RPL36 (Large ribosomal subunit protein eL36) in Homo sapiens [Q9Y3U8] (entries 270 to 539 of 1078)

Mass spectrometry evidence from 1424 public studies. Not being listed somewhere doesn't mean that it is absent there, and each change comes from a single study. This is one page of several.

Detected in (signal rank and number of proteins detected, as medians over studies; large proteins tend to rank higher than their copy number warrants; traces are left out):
pancreatic ductal adenocarcinoma cells; rank 300 of 1400 (1 study)
SQ20B cells; rank 450 of 3200 (1 study)
IMR-32 cells; rank 440 of 3200 (1 study)
MCF7 cells; rank 510 of 4200 (37 studies, middle half 250 to 810)
SUM159PT cells; rank 590 of 5600 (6 studies, 61 to 1400)
CaOV3 cells; rank 560 of 5000 (1 study)
C-33 A cells; rank 290 of 1400 (1 study)
pelvis bone marrow; rank 590 of 5500 (1 study)
myotubes; rank 400 of 2500 (3 studies, 390 to 950)
HFF-1 cells (Homo sapiens with Human betaherpesvirus 5); rank 570 of 5100 (1 study)
primary hepatocytes; rank 570 of 4900 (3 studies, 540 to 600)
293T cells; rank 600 of 5400 (2 studies, 430 to 760)
Huh7 xenograft tumor (Homo sapiens with Mus musculus); rank 540 of 4400 (1 study)
HGEK-16 gingival keratinocytes (Homo sapiens with Aggregatibacter actinomycetemcomitans); rank 470 of 3300 (1 study)
H4 neuroglioma cells; rank 480 of 3500 (1 study)
AMO-1 cells; rank 510 of 3900 (2 studies, 380 to 640)
HCC1937 cells; rank 520 of 4100 (1 study)
BxPC-3 cells; rank 480 of 3300 (3 studies, 470 to 480)
testicular peritubular cells; rank 420 of 2600 (2 studies, 130 to 700)
T24 cells; rank 540 of 4400 (4 studies, 340 to 880)
WPMY-1 cells; rank 460 of 3100 (1 study)
HPB-ALL cells; rank 470 of 3200 (1 study)
neural progenitor cells; rank 630 of 5700 (5 studies, 47 to 800)
glioblastoma stem cells; rank 490 of 3400 (1 study)
mature monocyte-derived dendritic cells (Homo sapiens with human herpesvirus 1); rank 510 of 3800 (1 study)
H1944 cells; rank 430 of 2700 (1 study)
thyroid gland; rank 530 of 4000 (3 studies, 510 to 1100)
Caki-1 cells; rank 400 of 2200 (3 studies, 390 to 970)
dermal fibroblasts; rank 620 of 5300 (10 studies, middle half 410 to 730)
mature monocyte-derived dendritic cells (Homo sapiens with human herpesvirus 2); rank 530 of 3800 (1 study)
articular chondrocytes; rank 540 of 4000 (2 studies, 320 to 760)
OECM-1 cells; rank 700 of 6700 (1 study)
SK-MEL-239 cells; rank 580 of 4700 (1 study)
HGEK-16 gingival keratinocytes; rank 480 of 3100 (1 study)
brainstem organoids; rank 470 of 3000 (1 study)
coronary artery endothelial cells; rank 540 of 3900 (4 studies, 340 to 1800)
epidermis of skin equivalent; rank 520 of 3700 (1 study)
RPE1 cells; rank 470 of 3000 (5 studies, 300 to 940)
HEL92.1.7 cells; rank 660 of 5800 (1 study)
enteroids; rank 680 of 6300 (1 study)
CD4+CCR6+ T cells; rank 610 of 5000 (1 study)
skull; rank 560 of 4200 (2 studies, 520 to 610)
MKN45 cells; rank 430 of 2400 (1 study)
BT40 cells; rank 590 of 4600 (1 study)
OE33 cells; rank 640 of 5500 (1 study)
medulloblastoma tumor; rank 790 of 8300 (1 study)
ALL-SIL cells; rank 500 of 3300 (1 study)
SUIT-2 cells; rank 420 of 2300 (2 studies, 360 to 480)
vertebra; rank 660 of 5700 (1 study)
iPSC-derived midbrain dopaminergic neurons; rank 730 of 6800 (2 studies, 58 to 1400)
colon goblet cells; rank 730 of 6800 (1 study)
HGEK-16 gingival keratinocytes (Homo sapiens with Aggregatibacter aphrophilus); rank 510 of 3300 (1 study)
bladder cancer cell lines; rank 620 of 4900 (1 study)
KARPAS-45 cells; rank 520 of 3400 (1 study)
MKL-1 cells (Homo sapiens with Merkel cell polyomavirus); rank 560 of 3900 (1 study)
LNCaP cells; rank 630 of 5000 (8 studies, middle half 370 to 800)
NUGC-4 cells; rank 430 of 2300 (1 study)
epidermal keratinocytes; rank 490 of 2900 (3 studies, 440 to 550)
VCaP cells; rank 710 of 6300 (2 studies, 390 to 1000)
triple-negative breast cancer cells; rank 430 of 2300 (1 study)
HSMM-C3 cells; rank 580 of 4100 (1 study)
Huh-7 Lunet cells; rank 470 of 2700 (1 study)
THP-1 macrophages; rank 570 of 4000 (10 studies, middle half 330 to 780)
MDA-MB-231 cells; rank 590 of 4200 (39 studies, middle half 400 to 750)
memory T cells; rank 680 of 5500 (1 study)
CuFi-5 cells; rank 560 of 3700 (1 study)
MKN cells; rank 430 of 2200 (1 study)
astrocytes; rank 580 of 4000 (3 studies, 350 to 1300)
chorionic villi; rank 360 of 1500 (1 study)
ECRF24 cells; rank 530 of 3300 (1 study)
ACH-3P cells; rank 470 of 2600 (1 study)
monocyte-derived mature dendritic cells (Homo sapiens with Human alphaherpesvirus 2); rank 580 of 3900 (1 study)
meibomian gland carcinoma cells; rank 570 of 3800 (1 study)
2102Ep cells; rank 530 of 3200 (1 study)
luminal progenitor cells; rank 710 of 5800 (1 study)
keratinocytes; rank 600 of 4100 (6 studies, 280 to 1100)
Calu-3 cells (Homo sapiens with Severe acute respiratory syndrome coronavirus 2); rank 800 of 7400 (4 studies, 410 to 1600)
LOUCY cells; rank 570 of 3600 (1 study)
A549 cells (Homo sapiens with Influenza A virus); rank 790 of 7100 (4 studies, 480 to 1000)
OCI-AML5 cells; rank 720 of 5900 (1 study)
lung; rank 680 of 5300 (6 studies, 320 to 1800)
monocyte-derived mature dendritic cells; rank 590 of 3900 (1 study)
ovarian tumor; rank 810 of 7300 (3 studies, 570 to 930)
293T cells (Homo sapiens with Severe acute respiratory syndrome coronavirus 2); rank 820 of 7600 (1 study)
CD34+ hematopoietic stem/progenitor cells; rank 790 of 7000 (1 study)
HepaRG cells; rank 450 of 2200 (3 studies, 320 to 510)
SKOV3-IP1 cells; rank 760 of 6300 (1 study)
liver microtissues; rank 350 of 1300 (1 study)
Hs 766T cells; rank 470 of 2400 (2 studies, 400 to 540)
JeKo-1 cells; rank 710 of 5500 (1 study)
U-87 MG cells; rank 690 of 5200 (4 studies, 380 to 830)
breast tumor; rank 580 of 3700 (8 studies, middle half 540 to 660)
breast; rank 740 of 5900 (3 studies, 700 to 1400)
differentiated SH-SY5Y cells; rank 350 of 1300 (1 study)
RPMI-8226 cells; rank 670 of 4900 (3 studies, 360 to 780)
H1792 cells; rank 520 of 2900 (1 study)
bone marrow mesenchymal stromal cells; rank 680 of 4800 (2 studies, 570 to 790)
A549-ACE2 cells (Homo sapiens with Severe acute respiratory syndrome coronavirus 2); rank 740 of 5700 (3 studies, 540 to 1600)
articular cartilage; rank 610 of 3800 (2 studies, 310 to 910)
monocyte-derived mature dendritic cells (Homo sapiens with Human alphaherpesvirus 1); rank 610 of 3900 (1 study)
ascending colon; rank 470 of 2300 (1 study)
Huh1 cells; rank 750 of 5900 (2 studies, 50 to 1500)
RMG-1 cells; rank 500 of 2500 (1 study)
LM3 cells; rank 720 of 5300 (1 study)
neuroblastoma cells; rank 390 of 1600 (3 studies, 290 to 950)
HMC3 cells; rank 890 of 8100 (2 studies, 360 to 1400)
pancreatic stellate cells; rank 510 of 2600 (2 studies, 180 to 840)
pelvis; rank 740 of 5400 (1 study)
HFF-1 cells (Homo sapiens with Monkeypox virus); rank 550 of 3000 (1 study)
conventional CD4+ T cells; rank 550 of 3000 (1 study)
AsPC-1 cells; rank 630 of 4000 (3 studies, 510 to 1500)
epidermis; rank 460 of 2100 (4 studies, 240 to 970)
UMRC-2 cells; rank 490 of 2400 (1 study)
hESC-derived organoids; rank 860 of 7200 (1 study)
KG-1a cells; rank 780 of 6000 (1 study)
OVCAR-8 cells; rank 790 of 6000 (3 studies, 280 to 2900)
22Rv1 cells; rank 720 of 5100 (9 studies, middle half 460 to 750)
NUGC cells; rank 480 of 2200 (1 study)
Kasumi-1 cells; rank 680 of 4500 (3 studies, 180 to 1200)
cancer-associated fibroblasts; rank 840 of 6700 (2 studies, 190 to 1500)
regulatory T cells; rank 570 of 3100 (1 study)
cerebral organoids; rank 750 of 5400 (9 studies, middle half 550 to 1100)
U2OS cells; rank 720 of 4800 (20 studies, middle half 410 to 1500)
epithelial cells; rank 560 of 2900 (1 study)
SET-2 cells; rank 800 of 5900 (1 study)
A549-ACE2 cells; rank 790 of 5700 (3 studies, 470 to 1600)
LUHMES cells; rank 720 of 4700 (2 studies, 110 to 1300)
WM-266-4 cells; rank 520 of 2500 (1 study)
BT-474 cells; rank 810 of 5800 (4 studies, 360 to 1900)
H226 cells; rank 600 of 3100 (1 study)
UT-7 cells; rank 820 of 5900 (1 study)
jejunal mucosa; rank 860 of 6400 (1 study)
Caki-2 cells; rank 490 of 2100 (2 studies, 470 to 500)
CD3+ T cells; rank 600 of 3100 (1 study)
kidney tubular epithelial cells; rank 1000 of 9200 (1 study)
U937 cells; rank 780 of 5400 (6 studies, 650 to 1500)
SK-OV-3 cells; rank 630 of 3400 (6 studies, 180 to 870)
thoracic aorta; rank 890 of 6800 (1 study)
ReN-derived astrocytes; rank 520 of 2300 (1 study)
A1847 cells; rank 720 of 4400 (1 study)
NCI-H292 cells; rank 490 of 2000 (1 study)
RH36 cells; rank 710 of 4300 (1 study)
CA1 region of hippocampus; rank 800 of 5300 (1 study)
iPSC-derived cardiac cells; rank 920 of 6800 (1 study)
KG-1 cells; rank 860 of 6000 (1 study)
iPSC-derived neurons; rank 910 of 6800 (6 studies, 430 to 4400)
786-O cells; rank 410 of 1400 (2 studies, 350 to 470)
HFE cells; rank 460 of 1700 (1 study)
EOL-1 cells; rank 850 of 5900 (1 study)
MM6 cells; rank 860 of 5900 (1 study)
bone marrow mesenchymal stem cells; rank 710 of 4000 (3 studies, 290 to 760)
RC-K8 cells; rank 990 of 7800 (1 study)
OV81.2 cells; rank 960 of 7200 (1 study)
SW1463 cells; rank 1100 of 8600 (1 study)
SKM-1 cells; rank 880 of 6000 (1 study)
AGS cells; rank 820 of 5300 (3 studies, 280 to 1100)
Mono-Mac-6 cells; rank 880 of 6000 (1 study)
breast cell lines; rank 560 of 2300 (1 study)
DKFZ-BT66 cells; rank 870 of 5700 (1 study)
peripheral blood leukemia cells; rank 860 of 5600 (3 studies, 810 to 970)
colon; rank 760 of 4300 (8 studies, middle half 570 to 1100)
iPSC-derived neural stem cells (Homo sapiens with Zika virus); rank 440 of 1500 (1 study)
prostate cancer cells; rank 780 of 4500 (4 studies, 130 to 1200)
ileum; rank 690 of 3500 (1 study)
iPSC-derived neural stem cells; rank 450 of 1500 (1 study)
iPSC-derived cardiomyocytes; rank 790 of 4600 (6 studies, 62 to 1100)
HPAF-II cells; rank 720 of 3800 (2 studies)
monocyte-derived macrophages; rank 830 of 5000 (8 studies, middle half 680 to 1000)
HCC38 cells; rank 360 of 960 (1 study)
peripheral blood AML blasts; rank 870 of 5500 (1 study)
foreskin fibroblasts; rank 640 of 3000 (3 studies, 400 to 2300)
OV231 cells; rank 1000 of 7200 (1 study)
RS4;11 cells; rank 900 of 5800 (1 study)
OMM2.3 cells; rank 670 of 3300 (1 study)
granulosa cells; rank 740 of 4000 (4 studies, 680 to 2800)
metastatic pancreatic ductal adenocarcinoma tumor; rank 980 of 7000 (1 study)
OMM2.5 cells; rank 680 of 3400 (1 study)
glioblastoma cells; rank 940 of 6400 (5 studies, 380 to 1400)
ovarian carcinoma; rank 790 of 4400 (1 study)
CFPAC-1 cells; rank 560 of 2200 (2 studies, 520 to 600)
podocytes; rank 620 of 2700 (2 studies, 610 to 630)
OKF6/TERT1 cells; rank 770 of 4100 (1 study)
PC-3 and PC-3M cells; rank 620 of 2600 (1 study)
ERα-CALUX cells; rank 830 of 4700 (1 study)
SCC-25 cells; rank 690 of 3300 (1 study)
trigeminal ganglion; rank 580 of 2300 (1 study)
skeletal muscle myotubes; rank 720 of 3600 (1 study)
amnion; rank 560 of 2100 (1 study)
lung tumor; rank 870 of 5100 (4 studies, 470 to 1000)
SaOS-2 cells; rank 900 of 5400 (2 studies, 710 to 1100)
frontal cortex; rank 790 of 4100 (3 studies, 650 to 1200)
Huh7 cells (Homo sapiens with Severe acute respiratory syndrome coronavirus 2); rank 940 of 5900 (2 studies, 880 to 1000)
iPSC-derived astrocytes (Homo sapiens with JC polyomavirus); rank 1100 of 7600 (1 study)
fibroblasts (Homo sapiens with Murine respirovirus); rank 1100 of 7300 (1 study)
ML-2 cells; rank 940 of 5800 (1 study)
anterior lens capsule; rank 920 of 5500 (1 study)
germinal vesicle oocytes; rank 970 of 6000 (1 study)
Huh7 cells (Homo sapiens with SARS coronavirus); rank 1000 of 6500 (1 study)
stem cell-derived islets; rank 860 of 4700 (1 study)
U251 cells; rank 930 of 5400 (3 studies, 720 to 1100)
Ishikawa cells; rank 920 of 5400 (2 studies, 260 to 1600)
PLB-985 cells; rank 970 of 5900 (1 study)
thymus; rank 700 of 3100 (1 study)
exocrine pancreas parenchyma; rank 630 of 2500 (1 study)
cardiac organoids; rank 920 of 5200 (2 studies, 420 to 1400)
HPAC cells; rank 620 of 2400 (3 studies, 360 to 1000)
HepAD38 cells; rank 840 of 4400 (1 study)
trophoblast stem cells; rank 920 of 5200 (2 studies, 310 to 1500)
myoblasts (Homo sapiens with Zika virus); rank 730 of 3300 (1 study)
3D bone model; rank 740 of 3300 (1 study)
tonsil; rank 770 of 3600 (2 studies, 720 to 810)
Hs 578T cells; rank 960 of 5600 (2 studies, 750 to 1200)
BT-549 cells; rank 990 of 5900 (4 studies, 110 to 1600)
semen; rank 540 of 1800 (1 study)
neural stem cell spheroids; rank 660 of 2600 (1 study)
transplanted colon organoids; rank 890 of 4700 (1 study)
SCC61 cells; rank 750 of 3300 (1 study)
T47D cells; rank 850 of 4300 (8 studies, middle half 480 to 1000)
A-498 cells; rank 960 of 5300 (2 studies, 440 to 1500)
NB1 cells; rank 1200 of 8300 (2 studies, 410 to 2000)
EBC-1 cells; rank 930 of 5000 (2 studies, 300 to 1600)
giant cell tumor of bone cells; rank 1100 of 7000 (1 study)
Calu-3 cells; rank 1100 of 7400 (2 studies, 450 to 1800)
intracellular in epithelial cells (Pseudomonas aeruginosa with Homo sapiens); rank 860 of 4200 (1 study)
placenta barrier model; rank 1100 of 7000 (1 study)
differentiated neural progenitor cells; rank 1000 of 5900 (1 study)
LNCaP AI cells; rank 1100 of 6700 (1 study)
Caco-2 cells; rank 930 of 4900 (6 studies, 430 to 1500)
Capan-2 cells; rank 660 of 2400 (3 studies, 410 to 980)
2-cell embryo; rank 1100 of 6100 (1 study)
adrenal gland; rank 1100 of 6300 (3 studies, 650 to 1400)
MDA-MB-468 cells; rank 1000 of 5600 (5 studies, 300 to 1700)
saliva; rank 470 of 1200 (1 study)
CD8+ T cells; rank 660 of 2400 (4 studies, 270 to 1300)
ChiPS4 cells; rank 840 of 3900 (1 study)
CD34+ bone marrow cells; rank 870 of 4100 (1 study)
intervertebral disc (Homo sapiens with Mycobacterium tuberculosis); rank 510 of 1400 (1 study)
SNU-C5 cells (Homo sapiens with Escherichia coli); rank 1300 of 9100 (1 study)
sensorimotor cortex; rank 770 of 3200 (1 study)
dentate gyrus; rank 960 of 4900 (1 study)
bronchial epithelial cells; rank 840 of 3700 (3 studies, 570 to 1000)
HSC-6 cells; rank 780 of 3200 (1 study)
glomeruli; rank 850 of 3800 (2 studies, 790 to 920)
oral squamous cell carcinoma tissue; rank 570 of 1700 (1 study)
osteosarcoma cells; rank 1200 of 7100 (1 study)
pericytes; rank 1100 of 6500 (1 study)
iPSC-derived neural stem cells (Homo sapiens with Dengue virus); rank 530 of 1500 (1 study)
KM12L4a cells; rank 1000 of 5600 (1 study)
circulating osteoprogenitor cells; rank 740 of 2900 (1 study)
thyroid; rank 610 of 1900 (3 studies, 500 to 1000)
PL-21 cells; rank 1100 of 5700 (1 study)
NB4 cells; rank 980 of 4900 (2 studies, 850 to 1100)
middle temporal gyrus; rank 800 of 3200 (1 study)
pericytes (Homo sapiens with Severe acute respiratory syndrome coronavirus 2); rank 1100 of 6500 (1 study)
urinary bladder; rank 950 of 4600 (1 study)
LNCaP-abl cells; rank 610 of 1900 (1 study)
bile duct; rank 740 of 2800 (2 studies, 390 to 1100)
PeTa cells; rank 860 of 3700 (1 study)
SNU-475 cells; rank 460 of 1000 (1 study)
olfactory mucosa; rank 820 of 3300 (1 study)
TEX cells; rank 1200 of 6800 (1 study)
SK-N-SH cells (Homo sapiens with Severe acute respiratory syndrome coronavirus 2); rank 980 of 4600 (1 study)
subcutaneous adipose tissue; rank 900 of 3900 (3 studies, 840 to 1100)
bronchial epithelial cells (Homo sapiens with Severe acute respiratory syndrome coronavirus 2); rank 1100 of 5400 (1 study)
pericytes (Homo sapiens with Human immunodeficiency virus 1 with Severe acute respiratory syndrome coronavirus 2); rank 1200 of 6500 (1 study)
meningioma; rank 670 of 2100 (1 study)
KM12 cells; rank 1100 of 5500 (2 studies, 110 to 2000)
coronary artery smooth muscle cells; rank 870 of 3600 (2 studies, 800 to 950)
myoblasts; rank 760 of 2700 (2 studies, 640 to 870)
craniopharyngioma; rank 880 of 3600 (1 study)